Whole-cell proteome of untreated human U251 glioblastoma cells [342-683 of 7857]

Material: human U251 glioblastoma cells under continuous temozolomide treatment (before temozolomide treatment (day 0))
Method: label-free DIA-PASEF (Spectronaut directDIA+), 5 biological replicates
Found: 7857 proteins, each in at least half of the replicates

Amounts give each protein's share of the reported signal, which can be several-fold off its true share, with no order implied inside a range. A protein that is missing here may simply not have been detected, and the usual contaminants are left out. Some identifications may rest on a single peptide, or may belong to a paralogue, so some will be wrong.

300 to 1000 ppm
AARS1, Alanine--tRNA ligase, cytoplasmic
ABCE1, ATP-binding cassette sub-family E member 1
ACADVL, Very long-chain specific acyl-CoA dehydrogenase, mitochondrial
ACOT7, Cytosolic acyl coenzyme A thioester hydrolase
ACTR3, Actin-related protein 3
ADSS2, Adenylosuccinate synthetase isozyme 2
AHNAK, Neuroblast differentiation-associated protein AHNAK
AIFM1, Apoptosis-inducing factor 1, mitochondrial
ALDH18A1, Delta-1-pyrroline-5-carboxylate synthase
ALDH7A1, Alpha-aminoadipic semialdehyde dehydrogenase
ANP32B, Acidic leucine-rich nuclear phosphoprotein 32 family member B
AP1B1, AP-1 complex subunit beta-1
AP2B1, AP-2 complex subunit beta
APEH, Acylamino-acid-releasing enzyme
APMAP, Adipocyte plasma membrane-associated protein
APRT, Adenine phosphoribosyltransferase
ARL6IP5, PRA1 family protein 3
ARPC1B, Actin-related protein 2/3 complex subunit 1B
ARPC2, Actin-related protein 2/3 complex subunit 2
ARPC3, Actin-related protein 2/3 complex subunit 3
ARPC5, Actin-related protein 2/3 complex subunit 5
ASNS, Asparagine synthetase [glutamine-hydrolyzing]
ASS1, Argininosuccinate synthase
ATP1B3, Sodium/potassium-transporting ATPase subunit beta-3
ATP2A2, Sarcoplasmic/endoplasmic reticulum calcium ATPase 2
ATP5F1C, ATP synthase F(1) complex subunit gamma, mitochondrial
ATP5F1D, ATP synthase F(1) complex subunit delta, mitochondrial
ATP5MG, ATP synthase F(0) complex subunit g, mitochondrial
ATP5PD, ATP synthase peripheral stalk subunit d, mitochondrial
ATP6V1A, V-type proton ATPase catalytic subunit A
ATP6V1B2, V-type proton ATPase subunit B, brain isoform
BLVRA, Biliverdin reductase A
BUB3, Mitotic checkpoint protein BUB3
CACYBP, Calcyclin-binding protein
CALD1, Caldesmon
CALM1/CALM2/CALM3, Calmodulin-1
CALR, Calreticulin
CAPRIN1, Caprin-1
CAPZA2, F-actin-capping protein subunit alpha-2
CBR1, Carbonyl reductase [NADPH] 1
CBX3, Chromobox protein homolog 3
CCAR2, Cell cycle and apoptosis regulator protein 2
CCNC, Cyclin-C
CCNE2, G1/S-specific cyclin-E2
CCT5, T-complex protein 1 subunit epsilon
CD44, CD44 antigen
CDC42, Cell division control protein 42 homolog
CKB, Creatine kinase B-type
CLIC4, Chloride intracellular channel protein 4
CLTA, Clathrin light chain A
CNBP, CCHC-type zinc finger nucleic acid binding protein
CNN3, Calponin-3
COPA, Coatomer subunit alpha
COPB2, Coatomer subunit beta'
COPZ1, Coatomer subunit zeta-1
CORO1C, Coronin-1C
COX5B, Cytochrome c oxidase subunit 5B, mitochondrial
CPNE1, Copine-1
CPNE3, Copine-3
CSE1L, Exportin-2
CSTB, Cystatin-B
CTNNA1, Catenin alpha-1
CTTN, Src substrate cortactin
CYB5R3, NADH-cytochrome b5 reductase 3
DAD1, Dolichyl-diphosphooligosaccharide--protein glycosyltransferase subunit DAD1
DBI, Acyl-CoA-binding protein
DDOST, Dolichyl-diphosphooligosaccharide--protein glycosyltransferase 48 kDa subunit
DDX1, ATP-dependent RNA helicase DDX1
DDX21, Nucleolar RNA helicase 2
DDX39B, Spliceosome RNA helicase DDX39B
DEK, Protein DEK
DLAT, Dihydrolipoyllysine-residue acetyltransferase component of pyruvate dehydrogenase complex, mitochondrial
DNAJB1, DnaJ homolog subfamily B member 1
DPYSL2, Dihydropyrimidinase-related protein 2
DUT, Deoxyuridine 5'-triphosphate nucleotidohydrolase, mitochondrial
DYNC1H1, Cytoplasmic dynein 1 heavy chain 1
EEF1B2, Elongation factor 1-beta
EFHD2, EF-hand domain-containing protein D2
EIF3B, Eukaryotic translation initiation factor 3 subunit B
EIF3C, Eukaryotic translation initiation factor 3 subunit C
EIF3E, Eukaryotic translation initiation factor 3 subunit E
EIF3G, Eukaryotic translation initiation factor 3 subunit G
EIF3I, Eukaryotic translation initiation factor 3 subunit I
EIF4B, Eukaryotic translation initiation factor 4B
EIF4G1, Eukaryotic translation initiation factor 4 gamma 1
EIF4H, Eukaryotic translation initiation factor 4H
EIF5A, Eukaryotic translation initiation factor 5A-1
ELAVL1, ELAV-like protein 1
ELOB, Elongin-B
ENAH, Protein enabled homolog
EPB41L2, Band 4.1-like protein 2
EPRS1, Bifunctional glutamate/proline--tRNA ligase
ERP44, Endoplasmic reticulum resident protein 44
ETF1, Eukaryotic peptide chain release factor subunit 1
EWSR1, RNA-binding protein EWS
FBL, rRNA 2'-O-methyltransferase fibrillarin
FDPS, Farnesyl pyrophosphate synthase
FEN1, Flap endonuclease 1
FKBP1A, Peptidyl-prolyl cis-trans isomerase FKBP1A
FLNB, Filamin-B
FUBP1, Far upstream element-binding protein 1
FUBP3, Far upstream element-binding protein 3
GARS1, Glycine--tRNA ligase
GART, Trifunctional purine biosynthetic protein adenosine-3
GLO1, Lactoylglutathione lyase
GLRX3, Glutaredoxin-3
GLUD1, Glutamate dehydrogenase 1, mitochondrial
GNAI3, Guanine nucleotide-binding protein G(i) subunit alpha-3
GOT1, Aspartate aminotransferase, cytoplasmic
GTF3C1, General transcription factor 3C polypeptide 1
H2AZ1/H2AZ2, Histone H2A.Z
HADHA, Trifunctional enzyme subunit alpha, mitochondrial
HADHB, Trifunctional enzyme subunit beta, mitochondrial
HDAC2, Histone deacetylase 2
HDGF, Hepatoma-derived growth factor
HK1, Hexokinase-1
HLA-A, HLA class I histocompatibility antigen, A alpha chain
HLA-C, HLA class I histocompatibility antigen, C alpha chain
HMGA1, High mobility group protein HMG-I/HMG-Y
HNRNPA3, Heterogeneous nuclear ribonucleoprotein A3
HNRNPH3, Heterogeneous nuclear ribonucleoprotein H3
HNRNPR, Heterogeneous nuclear ribonucleoprotein R
HPRT1, Hypoxanthine-guanine phosphoribosyltransferase
HYOU1, Hypoxia up-regulated protein 1
IDH2, Isocitrate dehydrogenase [NADP], mitochondrial
IDH3A, Isocitrate dehydrogenase [NAD] subunit alpha, mitochondrial
IPO7, Importin-7
IQGAP1, Ras GTPase-activating-like protein IQGAP1
JPT2, Jupiter microtubule associated homolog 2
LARS1, Leucine--tRNA ligase, cytoplasmic
LBR, Delta(14)-sterol reductase LBR
LMCD1, LIM and cysteine-rich domains protein 1
LRPPRC, Leucine-rich PPR motif-containing protein, mitochondrial
LRRC58, Leucine-rich repeat-containing protein 58
LYPLA1, Acyl-protein thioesterase 1
MAD2L1, Mitotic spindle assembly checkpoint protein MAD2A
MAPK1, Mitogen-activated protein kinase 1
MAPRE1, Microtubule-associated protein RP/EB family member 1
MARCKS, Myristoylated alanine-rich C-kinase substrate
MCM2, DNA replication licensing factor MCM2
MCM3, DNA replication licensing factor MCM3
MCM4, DNA replication licensing factor MCM4
MCM6, DNA replication licensing factor MCM6
MGST2, Microsomal glutathione S-transferase 2
MICOS10, MICOS complex subunit MIC10
MRRF, Ribosome-recycling factor, mitochondrial
NAP1L1, Nucleosome assembly protein 1-like 1
NDUFA4, Cytochrome c oxidase subunit NDUFA4
NDUFB1, NADH dehydrogenase [ubiquinone] 1 beta subcomplex subunit 1
NPEPPS, Puromycin-sensitive aminopeptidase
NRP2, Neuropilin-2
NUP93, Nuclear pore complex protein Nup93
PAFAH1B1, Platelet-activating factor acetylhydrolase IB subunit beta
PCMT1, Protein-L-isoaspartate(D-aspartate) O-methyltransferase
PDHA1, Pyruvate dehydrogenase E1 component subunit alpha, somatic form, mitochondrial
PDHB, Pyruvate dehydrogenase E1 component subunit beta, mitochondrial
PFDN1, Prefoldin subunit 1
PFKP, ATP-dependent 6-phosphofructokinase, platelet type
PGAM5, Serine/threonine-protein phosphatase PGAM5, mitochondrial
PHB2, Prohibitin-2
PLOD1, Procollagen-lysine,2-oxoglutarate 5-dioxygenase 1
PLOD3, Multifunctional procollagen lysine hydroxylase and glycosyltransferase LH3
PLS3, Plastin-3
PMM1, Phosphomannomutase 1
PODXL, Podocalyxin
PPA1, Inorganic pyrophosphatase
PPP1CB, Serine/threonine-protein phosphatase PP1-beta catalytic subunit
PPP1R12A, Protein phosphatase 1 regulatory subunit 12A
PPP2R1A, Serine/threonine-protein phosphatase 2A 65 kDa regulatory subunit A alpha isoform
PRDX3, Thioredoxin-dependent peroxide reductase, mitochondrial
PRDX5, Peroxiredoxin-5, mitochondrial
PRMT1, Protein arginine N-methyltransferase 1
PRPF19, Pre-mRNA-processing factor 19
PRPF8, Pre-mRNA-processing-splicing factor 8
PRPS1, Ribose-phosphate pyrophosphokinase 1
PSIP1, PC4 and SFRS1-interacting protein
PSMA2, Proteasome subunit alpha type-2
PSMA3, Proteasome subunit alpha type-3
PSMB1, Proteasome subunit beta type-1
PSMB2, Proteasome subunit beta type-2
PSMB3, Proteasome subunit beta type-3
PSMB5, Proteasome subunit beta type-5
PSMB7, Proteasome subunit beta type-7
PSMC1, 26S proteasome regulatory subunit 4
PSMC2, 26S proteasome regulatory subunit 7
PSMC3, 26S proteasome regulatory subunit 6A
PSMD11, 26S proteasome non-ATPase regulatory subunit 11
PSMD12, 26S proteasome non-ATPase regulatory subunit 12
PSMD13, 26S proteasome non-ATPase regulatory subunit 13
PSMD4, 26S proteasome non-ATPase regulatory subunit 4
PSMD6, 26S proteasome non-ATPase regulatory subunit 6
PSPH, Phosphoserine phosphatase
PTBP1, Polypyrimidine tract-binding protein 1
PYGB, Glycogen phosphorylase, brain form
QARS1, Glutamine--tRNA ligase
RAB10, Ras-related protein Rab-10
RAB2A, Ras-related protein Rab-2A
RAC1, Ras-related C3 botulinum toxin substrate 1
RAD23B, UV excision repair protein RAD23 homolog B
RARS1, Arginine--tRNA ligase, cytoplasmic
RBBP4, Histone-binding protein RBBP4
RBBP7, Histone-binding protein RBBP7
RNF123, E3 ubiquitin-protein ligase RNF123
RNH1, Ribonuclease inhibitor
RNPS1, RNA-binding protein with serine-rich domain 1
RPL10, Large ribosomal subunit protein uL16
RPL24, Large ribosomal subunit protein eL24
RPL27A, Large ribosomal subunit protein uL15
RPL28, Large ribosomal subunit protein eL28
RPL30, Large ribosomal subunit protein eL30
RPL32, Large ribosomal subunit protein eL32
RPL37A, Large ribosomal subunit protein eL43
RPS15, Small ribosomal subunit protein uS19
RPS2, Small ribosomal subunit protein uS5
RPS28, Small ribosomal subunit protein eS28
RTCB, RNA-splicing ligase RtcB homolog
RUVBL1, RuvB-like 1
SARNP, SAP domain-containing ribonucleoprotein
SEC22B, Vesicle-trafficking protein SEC22b
SF3B2, Splicing factor 3B subunit 2
SFXN1, Sideroflexin-1
SGTA, Small glutamine-rich tetratricopeptide repeat-containing protein alpha
SH3GL1, Endophilin-A2
SLC1A5, Neutral amino acid transporter B(0)
SNRPA1, U2 small nuclear ribonucleoprotein A'
SNRPB, Small nuclear ribonucleoprotein-associated proteins B and B'
SPTAN1, Spectrin alpha chain, non-erythrocytic 1
SRSF9, Serine/arginine-rich splicing factor 9
SSR1, Translocon-associated protein subunit alpha
STAT3, Signal transducer and activator of transcription 3
STRAP, Serine-threonine kinase receptor-associated protein
STT3A, Dolichyl-diphosphooligosaccharide--protein glycosyltransferase subunit STT3A
STT3B, Dolichyl-diphosphooligosaccharide--protein glycosyltransferase subunit STT3B
SUGT1, Protein SGT1 homolog
SUMO1, Small ubiquitin-related modifier 1
SUPT16H, FACT complex subunit SPT16
TAGLN2, Transgelin-2
TARDBP, TAR DNA-binding protein 43
TARS1, Threonine--tRNA ligase 1, cytoplasmic
TBCA, Tubulin-specific chaperone A
TCEA1, Transcription elongation factor A protein 1
TFAM, Transcription factor A, mitochondrial
TFRC, Transferrin receptor protein 1
TMX1, Thioredoxin-related transmembrane protein 1
TOMM40, Mitochondrial import receptor subunit TOM40 homolog
TOP2A, DNA topoisomerase 2-alpha
TOP2B, DNA topoisomerase 2-beta
TPM3, Tropomyosin alpha-3 chain
TPM4, Tropomyosin alpha-4 chain
TRA2B, Transformer-2 protein homolog beta
TRAP1, Heat shock protein 75 kDa, mitochondrial
TUBB2A, Tubulin beta-2A chain
TUBB3, Tubulin beta-3 chain
TUBB6, Tubulin beta-6 chain
TWF1, Twinfilin-1
TXNDC17, Thioredoxin domain-containing protein 17
TYMS, Thymidylate synthase
U2AF1, Splicing factor U2AF 35 kDa subunit
UBE2N, Ubiquitin-conjugating enzyme E2 N
UPF1, Regulator of nonsense transcripts 1
UQCRC1, Cytochrome b-c1 complex subunit 1, mitochondrial
USP5, Ubiquitin carboxyl-terminal hydrolase 5
VAPA, Vesicle-associated membrane protein-associated protein A
VAT1, Synaptic vesicle membrane protein VAT-1 homolog
VMA21, Vacuolar ATPase assembly integral membrane protein VMA21
XPO1, Exportin-1
YARS1, Tyrosine--tRNA ligase, cytoplasmic
YWHAH, 14-3-3 protein eta
ZYX, Zyxin

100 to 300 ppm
ACTR2, Actin-related protein 2
AK2, Adenylate kinase 2, mitochondrial
ANXA6, Annexin A6
ATP5ME, ATP synthase F(0) complex subunit e, mitochondrial
BOLA2, BolA-like protein 2
CAND1, Cullin-associated NEDD8-dissociated protein 1
CAPZB, F-actin-capping protein subunit beta
CDC37, Hsp90 co-chaperone Cdc37
CDK1, Cyclin-dependent kinase 1
CDK2, Cyclin-dependent kinase 2
CKAP5, Cytoskeleton-associated protein 5
COPG1, Coatomer subunit gamma-1
COX6C, Cytochrome c oxidase subunit 6C
CPSF6, Cleavage and polyadenylation specificity factor subunit 6
CTSB, Cathepsin B
EBNA1BP2, Probable rRNA-processing protein EBP2
ECHS1, Enoyl-CoA hydratase, mitochondrial
EDF1, Endothelial differentiation-related factor 1
EIF2S3, Eukaryotic translation initiation factor 2 subunit 3
EIF3J, Eukaryotic translation initiation factor 3 subunit J
EIF3L, Eukaryotic translation initiation factor 3 subunit L
EIF5B, Eukaryotic translation initiation factor 5B
ERH, Enhancer of rudimentary homolog
FMR1, Fragile X messenger ribonucleoprotein 1
GBE1, 1,4-alpha-glucan-branching enzyme
GRSF1, G-rich sequence factor 1
HAT1, Histone acetyltransferase type B catalytic subunit
HIGD1A, HIG1 domain family member 1A, mitochondrial
IMMT, MICOS complex subunit MIC60
ITGB1, Integrin beta-1
KHDRBS1, KH domain-containing, RNA-binding, signal transduction-associated protein 1
KPNA2, Importin subunit alpha-1
LAP3, Cytosol aminopeptidase
MANF, Mesencephalic astrocyte-derived neurotrophic factor
MCM7, DNA replication licensing factor MCM7
MKI67, Proliferation marker protein Ki-67
MYBBP1A, Myb-binding protein 1A
MYH10, Myosin-10
NARS1, Asparagine--tRNA ligase, cytoplasmic
NOC3L, Nucleolar complex protein 3 homolog
PABPC4, Polyadenylate-binding protein 4
PAK2, Serine/threonine-protein kinase PAK 2
PDAP1, 28 kDa heat- and acid-stable phosphoprotein
PELP1, Proline-, glutamic acid- and leucine-rich protein 1
PFDN6, Prefoldin subunit 6
PGM1, Phosphoglucomutase-1
PRKAR2A, cAMP-dependent protein kinase type II-alpha regulatory subunit
PSMD8, 26S proteasome non-ATPase regulatory subunit 8
PSMG2, Proteasome assembly chaperone 2
PSPC1, Paraspeckle component 1
RANGAP1, Ran GTPase-activating protein 1
RCC2, Protein RCC2
RPS17, Small ribosomal subunit protein eS17
RRM2, Ribonucleoside-diphosphate reductase subunit M2
SAE1, SUMO-activating enzyme subunit 1
SDHB, Succinate dehydrogenase [ubiquinone] iron-sulfur subunit, mitochondrial
SEC24C, Protein transport protein Sec24C
SEC61B, Protein transport protein Sec61 subunit beta
SEPTIN7, Septin-7
SEPTIN9, Septin-9
SNRNP200, U5 small nuclear ribonucleoprotein 200 kDa helicase
SNU13, NHP2-like protein 1
SNX3, Sorting nexin-3
SPTBN1, Spectrin beta chain, non-erythrocytic 1
SRRM2, Serine/arginine repetitive matrix protein 2
SSR4, Translocon-associated protein subunit delta
SYNE1, Nesprin-1
TECR, Very-long-chain enoyl-CoA reductase
TIA1, Cytotoxic granule associated RNA binding protein TIA1
UBE2M, NEDD8-conjugating enzyme Ubc12
UQCRFS1, Cytochrome b-c1 complex subunit Rieske, mitochondrial
USP14, Ubiquitin carboxyl-terminal hydrolase 14
VPS29, Vacuolar protein sorting-associated protein 29